## IL36A, Interleukin-36 alpha, Homo sapiens

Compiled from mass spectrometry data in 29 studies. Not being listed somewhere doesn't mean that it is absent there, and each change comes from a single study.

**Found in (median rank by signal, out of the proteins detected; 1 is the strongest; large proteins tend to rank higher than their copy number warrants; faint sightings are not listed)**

sputum	no. 340 of 1800 (3 studies, 250 to 510)
saliva (microbial community with Homo sapiens)	no. 320 of 1100 (1 study)
vagina (microbial community with Homo sapiens)	no. 260 of 520 (1 study)
saliva	no. 310 of 790 (9 studies, middle half 240 to 320)
gingival crevicular fluid (Homo sapiens with microbial community)	no. 560 of 2500 (1 study)
cervix	no. 290 of 460 (1 study)
esophagus	no. 930 of 2800 (4 studies, 420 to 1000)
stratum corneum	no. 1100 of 3500 (1 study)
uterine fluid	no. 1100 of 2400 (1 study)
esophageal epithelium	no. 1200 of 2500 (1 study)
urine	no. 1300 of 2300 (1 study)
dental plaque (microbial community with Homo sapiens)	no. 1600 of 2500 (1 study)
amniotic fluid cells	no. 1700 of 2700 (1 study)
tonsil	no. 3100 of 5000 (1 study)
skin organoid epidermis	no. 4700 of 7100 (1 study)
head and neck squamous cell carcinoma tumor	no. 6100 of 9200 (1 study)

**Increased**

DZNep vs vehicle, SARS-CoV infected, in primary normal human bronchial epithelial cells (NHBE) grown in culture: 1.9x (n=6)
DZNep vs vehicle, SARS-CoV-2 infected, in primary normal human bronchial epithelial cells (NHBE) grown in culture: 1.9x (n=6)
1 month after non-surgical periodontal treatment vs before treatment, in saliva of adults with stage III grade C periodontitis: 2x (n=10)
6 months after non-surgical periodontal treatment vs before treatment, in saliva of adults with stage III grade C periodontitis: 1.6x (n=10)

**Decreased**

active eosinophilic esophagitis vs controls without active disease, in esophageal biopsies from people: 5.2x (n=15)